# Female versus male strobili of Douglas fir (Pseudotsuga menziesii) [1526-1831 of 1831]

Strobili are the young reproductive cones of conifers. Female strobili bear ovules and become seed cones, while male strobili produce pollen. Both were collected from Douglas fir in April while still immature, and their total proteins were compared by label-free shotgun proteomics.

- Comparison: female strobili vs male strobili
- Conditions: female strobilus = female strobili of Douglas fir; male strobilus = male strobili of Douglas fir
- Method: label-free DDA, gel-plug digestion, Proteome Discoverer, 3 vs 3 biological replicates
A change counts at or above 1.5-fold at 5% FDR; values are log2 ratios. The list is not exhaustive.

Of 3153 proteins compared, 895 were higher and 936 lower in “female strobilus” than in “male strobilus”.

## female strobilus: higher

| gene or accession | protein name | log2 ratio | replicates agreeing |
| --- | --- | --- | --- |
| PSME_00032906-RA | 20 kDa chaperonin, chloroplastic | +0.9 | 3/3 |
| PSME_00030563-RA | organellar oligopeptidase A | +0.9 | 3/3 |
| PSME_00031787-RA | bifunctional 3-dehydroquinate dehydratase/shikimate dehydrogenase, chloroplastic isoform X1 | +0.9 | 3/3 |
| PSME_00044995-RA | activator of 90 kDa heat shock protein ATPase homolog | +0.9 | 3/3 |
| PSME_00028583-RA | 60S ribosomal protein L38 | +0.9 | 3/3 |
| PSME_00050084-RA | 60S ribosomal protein L9 | +0.9 | 3/3 |
| PSME_00035333-RA | NADH--cytochrome b5 reductase 1-like | +0.9 | 3/3 |
| PSME_00045996-RA | Ketose-bisphosphate aldolase class-II family protein isoform 1 | +0.9 | 3/3 |
| PSME_00005427-RA | probable glycerophosphoryl diester phosphodiesterase 2 | +0.9 | 3/3 |
| PSME_00020935-RA | hydroxyacylglutathione hydrolase cytoplasmic | +0.9 | 3/3 |
| PSME_00017816-RA | 60S ribosomal protein L10a-1-like | +0.9 | 3/3 |
| PSME_00006470-RA | methylthioribose-1-phosphate isomerase | +0.9 | 3/3 |
| PSME_00020471-RA | 40S ribosomal protein S6 | +0.9 | 3/3 |
| PSME_00001240-RA | myosin-9 | +0.9 | 3/3 |
| PSME_00017062-RA |  | +0.9 | 3/3 |
| PSME_00016677-RA | Eukaryotic translation initiation factor-related, putative isoform 3 | +0.9 | 3/3 |
| PSME_00018127-RA | 4-hydroxy-tetrahydrodipicolinate synthase, chloroplastic-like | +0.9 | 3/3 |
| PSME_00000833-RA | villin-4 | +0.9 | 3/3 |
| PSME_00000817-RA | SAL1 phosphatase-like | +0.9 | 3/3 |
| PSME_00032043-RA | Mitochondrial ATP synthase subunit G protein | +0.9 | 3/3 |
| PSME_00044482-RA | Uncharacterized protein isoform 1 | +0.9 | 3/3 |
| PSME_00056530-RA | not_annotated | +0.9 | 3/3 |
| PSME_00031639-RA | zinc finger CCCH domain-containing protein 14-like | +0.9 | 3/3 |
| PSME_00029619-RA | poly(rC)-binding protein 1-like | +0.9 | 3/3 |
| PSME_00034734-RA | 40S ribosomal protein S17 | +0.9 | 3/3 |
| PSME_00015002-RA | serine hydroxymethyltransferase, mitochondrial | +0.9 | 3/3 |
| PSME_00011903-RA | heat shock protein | +0.9 | 3/3 |
| PSME_00022344-RA | phenylalanine ammonia-lyase-like | +0.9 | 3/3 |
| PSME_00002229-RA | 60S ribosomal protein L13a-4 | +0.9 | 3/3 |
| PSME_00050444-RA | small ubiquitin-related modifier 1 | +0.9 | 3/3 |
| PSME_00000426-RA | ribosome biogenesis protein NSA1 | +0.9 | 3/3 |
| PSME_00002158-RA | DNA replication licensing factor MCM4 | +0.9 | 3/3 |
| PSME_00055930-RA | cell division protein FtsZ homolog 2-1, chloroplastic-like isoform X3 | +0.9 | 3/3 |
| PSME_00034714-RA | DEAD-box ATP-dependent RNA helicase 2 | +0.9 | 3/3 |
| PSME_00049016-RA | peroxidase 72-like | +0.9 | 3/3 |
| PSME_00008384-RA | eukaryotic translation initiation factor 3 subunit M | +0.8 | 3/3 |
| PSME_00001540-RA | adenylosuccinate synthetase, chloroplastic-like | +0.8 | 3/3 |
| PSME_00051846-RA | eukaryotic peptide chain release factor subunit 1-3 | +0.8 | 3/3 |
| PSME_00013533-RA | protoporphyrinogen oxidase, mitochondrial isoform X1 | +0.8 | 3/3 |
| PSME_00030532-RA | long chain acyl-CoA synthetase 1 isoform X1 | +0.8 | 3/3 |
| PSME_00049527-RA | eukaryotic initiation factor 4A-14 | +0.8 | 3/3 |
| PSME_00006428-RA | universal stress protein A-like protein isoform X2 | +0.8 | 3/3 |
| PSME_00047615-RA | phosphopantothenate--cysteine ligase 2 | +0.8 | 3/3 |
| PSME_00001090-RA | clathrin heavy chain 1-like | +0.8 | 3/3 |
| PSME_00038982-RA | pyrophosphate-energized vacuolar membrane proton pump-like | +0.8 | 3/3 |
| PSME_00000424-RA | WD repeat-containing protein 43-like | +0.8 | 3/3 |
| PSME_00020871-RA | dnaJ homolog subfamily C member 2 | +0.8 | 3/3 |
| PSME_00019307-RA | serine hydroxymethyltransferase 4 | +0.8 | 3/3 |
| PSME_00037911-RA | Xylem bark cysteine peptidase 3 isoform 1 | +0.8 | 3/3 |
| PSME_00002291-RA | 60S ribosomal protein L27a-3 | +0.8 | 3/3 |
| PSME_00052443-RA | allene oxide synthase | +0.8 | 3/3 |
| PSME_00022248-RA | carotenoid 9,10(9',10')-cleavage dioxygenase | +0.8 | 3/3 |
| PSME_00021389-RA | mitochondrial phosphate carrier protein 3, mitochondrial | +0.8 | 3/3 |
| PSME_00024968-RA | Hematological and neurological expressed 1-like protein | +0.8 | 3/3 |
| PSME_00023672-RA | eukaryotic translation initiation factor 3 subunit B-like | +0.8 | 3/3 |
| PSME_00000790-RA | cullin-4 | +0.8 | 3/3 |
| PSME_00030199-RA |  | +0.8 | 3/3 |
| PSME_00011218-RA | dnaJ homolog 1, mitochondrial-like | +0.8 | 3/3 |
| PSME_00026799-RA | nucleolin | +0.8 | 3/3 |
| PSME_00016192-RA | DNA-damage-repair/toleration protein DRT111, chloroplastic | +0.8 | 3/3 |
| PSME_00044176-RA | putative UDP-rhamnose:rhamnosyltransferase 1 | +0.8 | 3/3 |
| PSME_00007932-RA | presequence protease 1, chloroplastic/mitochondrial | +0.8 | 3/3 |
| PSME_00014205-RA | branched-chain amino acid aminotransferase, putative | +0.8 | 3/3 |
| PSME_00023043-RA | monodehydroascorbate reductase | +0.8 | 3/3 |
| PSME_00024357-RA | protein arginine N-methyltransferase PRMT10 | +0.8 | 3/3 |
| PSME_00032525-RA | probable histone-arginine methyltransferase 1.3 | +0.8 | 3/3 |
| PSME_00012287-RA | HMG1/2-like protein | +0.8 | 3/3 |
| PSME_00011993-RA | aspartate--tRNA ligase, cytoplasmic | +0.8 | 3/3 |
| PSME_00013579-RA | DEAD-box ATP-dependent RNA helicase 56 | +0.8 | 3/3 |
| PSME_00022237-RA | zinc finger CCHC domain-containing protein 8 | +0.8 | 3/3 |
| PSME_00004314-RA | uninformative | +0.8 | 2/2 |
| PSME_00000510-RA | serine/threonine protein phosphatase 2A 59 kDa regulatory subunit B' gamma isoform-like | +0.8 | 3/3 |
| PSME_00026098-RA | fimbrin-2 | +0.8 | 3/3 |
| PSME_00001498-RA | glucan endo-1,3-beta-glucosidase 7 | +0.8 | 3/3 |
| PSME_00008876-RA | (R,S)-reticuline 7-O-methyltransferase | +0.8 | 3/3 |
| PSME_00007870-RA | THO complex subunit 4D | +0.8 | 3/3 |
| PSME_00036723-RA | peroxidase 57-like | +0.8 | 3/3 |
| PSME_00009858-RA | amidophosphoribosyltransferase, chloroplastic-like | +0.8 | 3/3 |
| PSME_00002631-RA | E3 ubiquitin-protein ligase UPL3-like | +0.8 | 3/3 |
| PSME_00002720-RA | 40S ribosomal protein S14 | +0.8 | 3/3 |
| PSME_00045008-RA | 2-methylene-furan-3-one reductase-like | +0.8 | 3/3 |
| PSME_00025934-RA | glyceraldehyde-3-phosphate dehydrogenase B | +0.8 | 3/3 |
| PSME_00017907-RA | lysM domain-containing GPI-anchored protein 1 isoform X1 | +0.8 | 3/3 |
| PSME_00047352-RA | peroxidase 27-like | +0.8 | 3/3 |
| PSME_00047569-RA | glucan endo-1,3-beta-glucosidase-like | +0.8 | 3/3 |
| PSME_00014971-RA | probable voltage-gated potassium channel subunit beta | +0.8 | 3/3 |
| PSME_00043108-RA | eukaryotic translation elongation factor, putative | +0.8 | 3/3 |
| PSME_00034630-RA | signal recognition particle subunit SRP72 | +0.7 | 3/3 |
| PSME_00034343-RA | core histone H2A/H2B/H3/H4 | +0.7 | 3/3 |
| PSME_00000788-RA |  | +0.7 | 3/3 |
| PSME_00053281-RA | activator of 90 kDa heat shock protein ATPase homolog | +0.7 | 3/3 |
| PSME_00000063-RA | Late embryogenesis abundant protein Lea14-A, putative | +0.7 | 3/3 |
| PSME_00010125-RA | phenylalanine ammonia-lyase-like | +0.7 | 3/3 |
| PSME_00005636-RA | pyrophosphate--fructose 6-phosphate 1-phosphotransferase subunit beta | +0.7 | 3/3 |
| PSME_00008063-RA | coatomer subunit beta-1 | +0.7 | 3/3 |
| PSME_00019784-RA | protein TOC75-3, chloroplastic-like | +0.7 | 3/3 |
| PSME_00009173-RA | protein TIC110, chloroplastic-like | +0.7 | 3/3 |
| PSME_00000629-RA | chorismate synthase, chloroplastic isoform X2 | +0.7 | 3/3 |
| PSME_00047906-RA | ferredoxin--NADP reductase, putative | +0.7 | 3/3 |
| PSME_00007605-RA |  | +0.7 | 3/3 |
| PSME_00001162-RA | sucrose synthase 2 | +0.7 | 3/3 |
| PSME_00038346-RA | leukotriene A-4 hydrolase homolog | +0.7 | 3/3 |
| PSME_00013308-RA | BAG family molecular chaperone regulator 1 | +0.7 | 3/3 |
| PSME_00019531-RA | LOW QUALITY PROTEIN: probable alkaline/neutral invertase D | +0.7 | 3/3 |
| PSME_00039505-RA | xylulose kinase-like isoform X3 | +0.7 | 3/3 |
| PSME_00037499-RA | 37S ribosomal protein S9, mitochondrial | +0.7 | 3/3 |
| PSME_00028587-RA | GDP-mannose-3',5'-epimerase | +0.7 | 3/3 |
| PSME_00013611-RA | probable fructokinase-6, chloroplastic | +0.7 | 3/3 |
| PSME_00014988-RA | UDP-glycosyltransferase 86A1 | +0.7 | 3/3 |
| PSME_00038196-RA | fibrous sheath CABYR-binding protein-like isoform X2 | +0.7 | 3/3 |
| PSME_00025544-RA | putative glucose-6-phosphate 1-epimerase | +0.7 | 3/3 |
| PSME_00050816-RA | phenazine biosynthesis-like domain-containing protein 2 | +0.7 | 3/3 |
| PSME_00000339-RA | 60S ribosomal protein L11-1-like | +0.7 | 3/3 |
| PSME_00017784-RA | eukaryotic translation initiation factor 3 subunit B | +0.7 | 3/3 |
| PSME_00031680-RA | delta-aminolevulinic acid dehydratase, chloroplastic isoform X1 | +0.7 | 3/3 |
| PSME_00007930-RA | zinc metalloprotease, putative | +0.7 | 3/3 |
| PSME_00017878-RA | KH domain-containing protein At5g56140 isoform X1 | +0.7 | 3/3 |
| PSME_00006951-RA | translational activator GCN1 | +0.7 | 3/3 |
| PSME_00000925-RA | L-ascorbate oxidase homolog isoform X1 | +0.7 | 3/3 |
| PSME_00018457-RA | T-complex protein 1 subunit beta-like | +0.7 | 3/3 |
| PSME_00022123-RA | pectinesterase 31 | +0.7 | 3/3 |
| PSME_00004553-RA | polyadenylate-binding protein-interacting protein 12-like | +0.7 | 3/3 |
| PSME_00002336-RA | L-ascorbate peroxidase 2 | +0.7 | 3/3 |
| PSME_00027325-RA | alanine--tRNA ligase-like | +0.7 | 3/3 |
| PSME_00018930-RA | mitochondrial Rho GTPase 1-like isoform X1 | +0.7 | 3/3 |
| PSME_00019896-RA | tRNA (guanine-N(7)-)-methyltransferase | +0.7 | 3/3 |
| PSME_00031420-RA | protein BONZAI 1-like | +0.7 | 3/3 |
| PSME_00001475-RA | T-complex protein 1 subunit zeta | +0.7 | 3/3 |
| PSME_00003134-RA | WD-40 repeat-containing protein MSI4-like | +0.7 | 3/3 |
| PSME_00012180-RA | U-box domain-containing protein 72-like | +0.7 | 3/3 |
| PSME_00013697-RA | oxysterol-binding protein-related protein 3A | +0.7 | 3/3 |
| PSME_00000532-RA | ketol-acid reductoisomerase, chloroplastic | +0.7 | 3/3 |
| PSME_00002894-RA | symplekin | +0.7 | 3/3 |
| PSME_00006195-RA | 26S proteasome non-ATPase regulatory subunit 12 homolog A isoform X1 | +0.7 | 3/3 |
| PSME_00001055-RA | 70 kDa peptidyl-prolyl isomerase-like isoform X1 | +0.6 | 3/3 |
| PSME_00018921-RA | 2-oxoglutarate dehydrogenase, mitochondrial | +0.6 | 3/3 |
| PSME_00001168-RA | 3-isopropylmalate dehydratase large subunit | +0.6 | 3/3 |
| PSME_00026778-RA | multiple organellar RNA editing factor 2, chloroplastic-like | +0.6 | 3/3 |
| PSME_00001751-RA | UBP1-associated protein 2C-like | +0.6 | 3/3 |
| PSME_00006251-RA | 26S proteasome regulatory subunit RPN13 | +0.6 | 3/3 |
| PSME_00029240-RA | acid phosphatase 1-like | +0.6 | 3/3 |
| PSME_00030925-RA | serine hydroxymethyltransferase 3, chloroplastic | +0.6 | 3/3 |
| PSME_00033636-RA | 60S ribosomal protein L18a | +0.6 | 3/3 |
| PSME_00013995-RA | Methylenetetrahydrofolate reductase family protein | +0.6 | 3/3 |
| PSME_00045450-RA | Ferredoxin-related | +0.6 | 3/3 |
| PSME_00037194-RA | peroxiredoxin Q, chloroplastic | +0.6 | 3/3 |
| PSME_00002578-RA | protein transport protein Sec24-like At3g07100 | +0.6 | 3/3 |
| PSME_00000125-RA | monocopper oxidase-like protein SKU5 | +0.6 | 3/3 |
| PSME_00038197-RA | gamma-D-glutamyl-meso-diaminopimelate peptidase | +0.6 | 3/3 |
| PSME_00006614-RA | aldehyde dehydrogenase family 3 member H1 | +0.6 | 3/3 |
| PSME_00039051-RA | dirigent protein 11-like | +0.6 | 3/3 |
| PSME_00016911-RA | NADP-dependent isocitrate dehydrogenase | +0.6 | 3/3 |
| PSME_00037453-RA |  | +0.6 | 3/3 |
| PSME_00014113-RA | WD-40 repeat-containing protein MSI1 | +0.6 | 3/3 |
| PSME_00026950-RA | acetyl-CoA acetyltransferase, cytosolic 1 | +0.6 | 3/3 |
| PSME_00011671-RA | exportin-7 isoform X1 | +0.6 | 3/3 |
| PSME_00042167-RA | transketolase, chloroplastic | +0.6 | 3/3 |
| PSME_00004358-RA | serine hydroxymethyltransferase 4 isoform X1 | +0.6 | 3/3 |
| PSME_00027608-RA | tubulin beta-1 chain isoform X2 | +0.6 | 3/3 |
| PSME_00000058-RA | chaperonin 60 subunit beta 2, chloroplastic isoform X2 | +0.6 | 3/3 |
| PSME_00025010-RA | leucine--tRNA ligase, cytoplasmic | +0.6 | 3/3 |
| PSME_00016221-RA | alcohol dehydrogenase 3 | +0.6 | 3/3 |

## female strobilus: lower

| id | protein | log2 ratio | replicates agreeing |
| --- | --- | --- | --- |
| PSME_00001217-RA | putative formamidase C869.04 isoform X4 | -0.8 | 3/3 |
| PSME_00047624-RA | dihydrolipoyllysine-residue acetyltransferase component 1 of pyruvate dehydrogenase complex, mitochondrial isoform X1 | -0.8 | 3/3 |
| PSME_00022060-RA | UDP-glucuronic acid decarboxylase 6-like | -0.8 | 3/3 |
| PSME_00043770-RA | ADP-ribosylation factor-like protein 8B | -0.8 | 3/3 |
| PSME_00018088-RA | general transcription factor IIF subunit 2-like | -0.8 | 3/3 |
| PSME_00042189-RA | ras-related protein RABH1e-like | -0.8 | 3/3 |
| PSME_00012516-RA | alpha-glucan phosphorylase, H isozyme-like | -0.8 | 3/3 |
| PSME_00012515-RA | LOW QUALITY PROTEIN: alpha-glucan phosphorylase, H isozyme-like | -0.8 | 3/3 |
| PSME_00022726-RA | bifunctional aspartate aminotransferase and glutamate/aspartate-prephenate aminotransferase-like | -0.8 | 3/3 |
| PSME_00004217-RA | mannosyl-oligosaccharide 1,2-alpha-mannosidase MNS3 isoform X2 | -0.8 | 3/3 |
| PSME_00038635-RA | TOM1-like protein 2 | -0.8 | 3/3 |
| PSME_00047697-RA | ubiquitin-conjugating enzyme E2 27 isoform X1 | -0.8 | 3/3 |
| PSME_00038507-RA | BON1-associated protein 2 | -0.8 | 3/3 |
| PSME_00012753-RA | latex abundant family protein | -0.8 | 3/3 |
| PSME_00016833-RA | probable nucleoredoxin 2 isoform X1 | -0.8 | 3/3 |
| PSME_00006186-RA | citrate synthase, mitochondrial | -0.8 | 3/3 |
| PSME_00036140-RA | pheophorbide a oxygenase, chloroplastic | -0.8 | 3/3 |
| PSME_00026199-RA | aldehyde dehydrogenase family 2 member B7, mitochondrial-like | -0.8 | 2/2 |
| PSME_00048528-RA | probable inactive purple acid phosphatase 29-like isoform X1 | -0.8 | 3/3 |
| PSME_00002345-RA | aspartate aminotransferase, mitochondrial | -0.8 | 3/3 |
| PSME_00008845-RA | elongation factor 1-gamma 2-like | -0.8 | 3/3 |
| PSME_00002058-RA | UTP--glucose-1-phosphate uridylyltransferase-like | -0.8 | 3/3 |
| PSME_00002358-RA | phosphoenolpyruvate carboxykinase | -0.8 | 3/3 |
| PSME_00002625-RA | acyl-CoA-binding domain-containing protein 1-like | -0.8 | 3/3 |
| PSME_00052884-RA | EH domain-containing protein 1-like | -0.8 | 3/3 |
| PSME_00010469-RA | nuclear transport factor 2 | -0.8 | 3/3 |
| PSME_00021145-RA | phosphoribosylformylglycinamidine cyclo-ligase, chloroplastic/mitochondrial | -0.8 | 3/3 |
| PSME_00049737-RA | actin | -0.8 | 3/3 |
| PSME_00044122-RA | serine-threonine kinase receptor-associated protein-like | -0.8 | 3/3 |
| PSME_00047298-RA | aldose 1-epimerase-like | -0.8 | 3/3 |
| PSME_00008062-RA | actin-depolymerizing factor 7-like | -0.8 | 3/3 |
| PSME_00008130-RA | formation of crista junctions protein 1-like isoform X2 | -0.8 | 3/3 |
| PSME_00032843-RA | hexokinase-1-like | -0.8 | 3/3 |
| PSME_00033089-RA | aldose 1-epimerase-like | -0.8 | 3/3 |
| PSME_00001073-RA | alcohol dehydrogenase 1 | -0.8 | 2/2 |
| PSME_00021323-RA | probable fructokinase-1 | -0.8 | 3/3 |
| PSME_00000116-RA | YTH domain-containing family protein 1 isoform X1 | -0.8 | 3/3 |
| PSME_00037608-RA | small glutamine-rich tetratricopeptide repeat-containing protein-like | -0.8 | 3/3 |
| PSME_00011165-RA | not_annotated | -0.8 | 3/3 |
| PSME_00002215-RA | clathrin light chain 2 | -0.8 | 3/3 |
| PSME_00008710-RA | chaperonin CPN60-like 2, mitochondrial-like | -0.8 | 3/3 |
| PSME_00028046-RA | NADH dehydrogenase | -0.8 | 3/3 |
| PSME_00011032-RA | gamma aminobutyrate transaminase 3, chloroplastic | -0.8 | 3/3 |
| PSME_00024602-RA | patellin-3 | -0.8 | 3/3 |
| PSME_00004099-RA | cytochrome c oxidase subunit 5b-2, mitochondrial | -0.8 | 3/3 |
| PSME_00031028-RA | UDP-glucuronic acid decarboxylase 2-like | -0.8 | 3/3 |
| PSME_00024977-RA | succinate-semialdehyde dehydrogenase, mitochondrial isoform X2 | -0.7 | 3/3 |
| PSME_00018037-RA | Phosphoglycerate mutase family protein | -0.7 | 3/3 |
| PSME_00033063-RA | tetrahydrocannabinolic acid synthase-like | -0.7 | 3/3 |
| PSME_00011997-RA | plastidial pyruvate kinase 2 | -0.7 | 3/3 |
| PSME_00007202-RA | protein BONZAI 3 | -0.7 | 3/3 |
| PSME_00025367-RA | succinate dehydrogenase subunit 5, mitochondrial | -0.7 | 3/3 |
| PSME_00017936-RA | dihydrolipoyllysine-residue acetyltransferase component 2 of pyruvate dehydrogenase complex, mitochondrial-like isoform X2 | -0.7 | 3/3 |
| PSME_00046745-RA | malate dehydrogenase, mitochondrial-like | -0.7 | 3/3 |
| PSME_00019895-RA | malate dehydrogenase, mitochondrial-like | -0.7 | 3/3 |
| PSME_00027074-RA | glucan endo-1,3-beta-glucosidase 8-like | -0.7 | 3/3 |
| PSME_00001080-RA | probable beta-D-xylosidase 5 | -0.7 | 3/3 |
| PSME_00043019-RA | probable glycerol-3-phosphate dehydrogenase | -0.7 | 3/3 |
| PSME_00016664-RA | WD repeat-containing protein 48 | -0.7 | 3/3 |
| PSME_00002055-RA | pyruvate dehydrogenase E1 component subunit beta-2, mitochondrial | -0.7 | 3/3 |
| PSME_00006546-RA | dnaJ homolog subfamily C member 16-like isoform X2 | -0.7 | 3/3 |
| PSME_00044587-RA | tetratricopeptide repeat protein 1 | -0.7 | 3/3 |
| PSME_00042913-RA | DPP6 N-terminal domain-like protein | -0.7 | 3/3 |
| PSME_00028107-RA | UDP-glucose 6-dehydrogenase 4 | -0.7 | 3/3 |
| PSME_00028783-RA | U4/U6 small nuclear ribonucleoprotein Prp31 | -0.7 | 3/3 |
| PSME_00052690-RA | galacturonosyltransferase 8 | -0.7 | 3/3 |
| PSME_00016773-RA | transcription initiation factor IIB | -0.7 | 3/3 |
| PSME_00004541-RA | Purple acid phosphatase precursor, putative | -0.7 | 3/3 |
| PSME_00002465-RA | acetylornithine deacetylase-like | -0.7 | 3/3 |
| PSME_00037505-RA | translocon-associated protein subunit alpha-like | -0.7 | 3/3 |
| PSME_00039708-RA |  | -0.7 | 3/3 |
| PSME_00015940-RA | glutathione S-transferase L3-like | -0.7 | 3/3 |
| PSME_00013335-RA | signal peptide peptidase 1-like | -0.7 | 3/3 |
| PSME_00055987-RA | putative GDP-L-fucose synthase 2 | -0.7 | 3/3 |
| PSME_00011739-RA | outer envelope protein 64, mitochondrial | -0.7 | 3/3 |
| PSME_00029685-RA | endoplasmic oxidoreductin-2-like isoform X1 | -0.7 | 3/3 |
| PSME_00034293-RA | plastidial pyruvate kinase 2-like | -0.7 | 3/3 |
| PSME_00000513-RA | protein DJ-1 homolog D-like isoform X2 | -0.7 | 3/3 |
| PSME_00032683-RA | CO(2)-response secreted protease-like | -0.7 | 3/3 |
| PSME_00051936-RA | IAA-amino acid hydrolase ILR1-like 6 | -0.7 | 3/3 |
| PSME_00026992-RA | TPR repeat protein | -0.7 | 3/3 |
| PSME_00029877-RA | alpha carbonic anhydrase 7 | -0.7 | 3/3 |
| PSME_00028715-RA | prohibitin-1, mitochondrial | -0.7 | 3/3 |
| PSME_00020361-RA | Neutral/alkaline non-lysosomal ceramidase isoform 2 | -0.7 | 3/3 |
| PSME_00004957-RA | protein disulfide isomerase-like 1-5 | -0.7 | 3/3 |
| PSME_00042988-RA | acyl-coenzyme A oxidase 3, peroxisomal-like | -0.7 | 3/3 |
| PSME_00006706-RA | acyl-coenzyme A oxidase 4, peroxisomal | -0.7 | 3/3 |
| PSME_00046263-RA | probable E3 ubiquitin-protein ligase ARI2 | -0.7 | 3/3 |
| PSME_00008229-RA | chaperone protein dnaJ 15-like isoform X2 | -0.7 | 3/3 |
| PSME_00007486-RA | eukaryotic translation initiation factor 3 subunit I | -0.7 | 3/3 |
| PSME_00044523-RA | protein COBRA-like isoform X1 | -0.7 | 3/3 |
| PSME_00025127-RA | spermidine synthase 1 | -0.7 | 3/3 |
| PSME_00040927-RA | CAMP-regulated phosphoprotein 19-related protein isoform 1 | -0.7 | 3/3 |
| PSME_00047885-RA | erlin-2-B | -0.7 | 3/3 |
| PSME_00049168-RA | UBA and UBX domain-containing protein At4g15410 | -0.7 | 3/3 |
| PSME_00048339-RA | small heat shock protein | -0.7 | 3/3 |
| PSME_00019388-RA | nascent polypeptide-associated complex subunit alpha-like protein 1 | -0.7 | 3/3 |
| PSME_00014224-RA | probable carboxylesterase 15 | -0.7 | 3/3 |
| PSME_00033236-RA | NADH dehydrogenase | -0.7 | 3/3 |
| PSME_00033648-RA | small nuclear ribonucleoprotein E isoform X1 | -0.7 | 3/3 |
| PSME_00052927-RA | ubiquitin-conjugating enzyme E2 5A-like | -0.7 | 3/3 |
| PSME_00042042-RA | plastid lipid-associated protein 3, chloroplastic-like | -0.7 | 3/3 |
| PSME_00048787-RA | peroxidase 40 | -0.7 | 3/3 |
| PSME_00002205-RA | asparagine--tRNA ligase, cytoplasmic 1-like | -0.7 | 3/3 |
| PSME_00015568-RA | 4-coumarate--CoA ligase 2 | -0.7 | 3/3 |
| PSME_00052834-RA | malate dehydrogenase, chloroplastic-like isoform X1 | -0.7 | 3/3 |
| PSME_00005306-RA | aconitate hydratase, cytoplasmic | -0.6 | 3/3 |
| PSME_00040532-RA | IAP-like protein 1 isoform 5 | -0.6 | 3/3 |
| PSME_00039171-RA | haloacid dehalogenase-like hydrolase domain-containing protein 3 | -0.6 | 3/3 |
| PSME_00032468-RA | ubiquitin conjugating enzyme 8, E2 | -0.6 | 3/3 |
| PSME_00016437-RA | LIM domain-containing protein WLIM1 isoform X1 | -0.6 | 3/3 |
| PSME_00037876-RA | cell wall integrity protein scw1 | -0.6 | 3/3 |
| PSME_00026375-RA | protein disulfide oxidoreductase, putative | -0.6 | 3/3 |
| PSME_00004839-RA | V-type proton ATPase subunit C | -0.6 | 3/3 |
| PSME_00013238-RA | phosphoglucomutase, cytoplasmic 2 | -0.6 | 3/3 |
| PSME_00013554-RA | 4-alpha-glucanotransferase DPE2 isoform X2 | -0.6 | 3/3 |
| PSME_00012822-RA | not_annotated | -0.6 | 3/3 |
| PSME_00006654-RA | 3-ketoacyl-CoA thiolase 2, peroxisomal | -0.6 | 3/3 |
| PSME_00025843-RA | syntaxin-22-like | -0.6 | 3/3 |
| PSME_00018077-RA | ER membrane protein complex subunit 8/9 homolog | -0.6 | 3/3 |
| PSME_00017914-RA | acyl-CoA-binding domain-containing protein 4-like isoform X3 | -0.6 | 3/3 |
| PSME_00009589-RA | acyl-CoA-binding domain-containing protein 4-like isoform X2 | -0.6 | 3/3 |
| PSME_00000628-RA | Fatty acid hydroxylase superfamily isoform 2 | -0.6 | 3/3 |
| PSME_00020973-RA | random slug protein 5-like | -0.6 | 3/3 |
| PSME_00030813-RA | nuclear pore complex protein NUP50A | -0.6 | 3/3 |
| PSME_00014795-RA | ubiquitin-conjugating enzyme E2 variant 1D | -0.6 | 3/3 |
| PSME_00041868-RA | LIM domain-containing protein WLIM2b isoform X1 | -0.6 | 3/3 |
| PSME_00007776-RA | protein disulfide isomerase-like protein | -0.6 | 3/3 |
| PSME_00023453-RA | probable protein phosphatase 2C 55 | -0.6 | 3/3 |
| PSME_00054279-RA | pathogenesis-related protein PR-4-like | -0.6 | 3/3 |
| PSME_00033087-RA | outer envelope pore protein 24A, chloroplastic-like | -0.6 | 3/3 |
| PSME_00005490-RA | ubiquitin carboxyl-terminal hydrolase 6 | -0.6 | 3/3 |
| PSME_00039826-RA | probable fructose-bisphosphate aldolase 3, chloroplastic | -0.6 | 3/3 |
| PSME_00027090-RA | dihydrolipoyllysine-residue succinyltransferase component of 2-oxoglutarate dehydrogenase complex 2, mitochondrial | -0.6 | 3/3 |
| PSME_00013059-RA | Aminopeptidase N | -0.6 | 3/3 |
| PSME_00029681-RA | nifU-like N-terminal domain-containing protein | -0.6 | 3/3 |
| PSME_00008322-RA | probable pectinesterase/pectinesterase inhibitor 51 | -0.6 | 3/3 |
| PSME_00031945-RA | NAD(P)-binding rossmann-fold protein | -0.6 | 3/3 |
| PSME_00042388-RA | mitochondrial uncoupling protein 1-like | -0.6 | 3/3 |
| PSME_00011553-RA | 26S protease regulatory subunit 7 | -0.6 | 3/3 |
| PSME_00022879-RA | myosin heavy chain, skeletal muscle | -0.6 | 3/3 |
| PSME_00004528-RA | cytochrome c1-2, heme protein, mitochondrial | -0.6 | 3/3 |
| PSME_00000801-RA | cyclophilin, putative | -0.6 | 3/3 |
| PSME_00007659-RA | ER membrane protein complex subunit 7 homolog isoform X2 | -0.6 | 3/3 |